Title: Equus caballus LOC100054282 Isoform of F6Z5Z4, Peptidyl-prolyl cis-trans isomerase E

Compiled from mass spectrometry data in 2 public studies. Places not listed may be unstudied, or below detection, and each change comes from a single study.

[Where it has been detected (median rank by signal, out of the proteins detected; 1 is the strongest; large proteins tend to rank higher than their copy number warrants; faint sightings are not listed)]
* right atrium — #1700 of 3000 (1 study)
* superficial digital flexor tendon — #2300 of 4600 (1 study)
* left ventricle — #1800 of 2700 (1 study)